== P01836, Ig kappa chain C region, A allele in Rattus norvegicus ==

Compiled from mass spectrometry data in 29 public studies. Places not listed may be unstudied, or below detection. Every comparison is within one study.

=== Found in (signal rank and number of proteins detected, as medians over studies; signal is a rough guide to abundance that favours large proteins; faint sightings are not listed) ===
• urine | no. 2 of 1900 (1 study)
• periodontal ligament | no. 27 of 600 (1 study)
• saliva | no. 26 of 360 (1 study)
• bronchoalveolar lavage fluid | no. 58 of 470 (1 study)
• cerebrospinal fluid | no. 68 of 480 (1 study)
• lung | no. 460 of 3900 (2 studies, 360 to 550)
• right ventricle | no. 320 of 1000 (1 study)
• colon | no. 460 of 1800 (1 study)
• heart | no. 760 of 4400 (7 studies, 190 to 4000)
• skeletal muscle | no. 660 of 2600 (2 studies, 400 to 920)
• spleen | no. 710 of 2600 (1 study)
• ovary | no. 790 of 2400 (1 study)
• kidney | no. 1100 of 4000 (4 studies, 800 to 1400)
• testis | no. 940 of 3100 (3 studies, 650 to 1300)
• heart ventricle | no. 1200 of 2100 (1 study)
• liver | no. 1400 of 2600 (5 studies, 550 to 2300)
• frontal cortex | no. 2300 of 6700 (1 study)
• hippocampus | no. 2000 of 4000 (3 studies, 1100 to 2800)
• medial prefrontal cortex | no. 2900 of 4500 (1 study)
• neurointermediate lobe of pituitary | no. 3800 of 6800 (1 study)
• medial amygdala | no. 3100 of 4500 (1 study)

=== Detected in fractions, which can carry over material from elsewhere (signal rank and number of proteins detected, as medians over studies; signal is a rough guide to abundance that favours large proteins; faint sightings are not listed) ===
• urine, extracellular vesicles | no. 11 of 410 (1 study)

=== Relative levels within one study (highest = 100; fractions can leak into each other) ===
• lung 100, heart 66, spleen 65, testis 54, down to brain 6
• skeletal muscle 100, lung 94, kidney 29, testis 22

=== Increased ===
• ZSF1 obese HFpEF vs WKY control — liver of rats — 2-fold (n=5)

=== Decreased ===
• doxorubicin vs saline — hearts of young Sprague-Dawley rats, males and females pooled — 1.7-fold (n=6)

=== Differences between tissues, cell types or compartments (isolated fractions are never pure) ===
• defect callus with scaffold vs contralateral bone, non-diabetic rats, 21 days — femoral bone tissue of rats — 1.6-fold higher (n=4)
• defect callus with scaffold vs contralateral bone, diabetic rats, 21 days — femoral bone tissue of rats — 1.8-fold higher (n=4)
• kidney vs lung — Rattus norvegicus — 3.9-fold lower (n=8, technical repeats)
• liver vs brain — Rattus norvegicus — 3.7-fold higher (n=8, technical repeats)
• lung vs kidney — Rattus norvegicus — 3-fold higher (n=4)
• leg muscle vs kidney — Rattus norvegicus — 3.8-fold higher (n=4)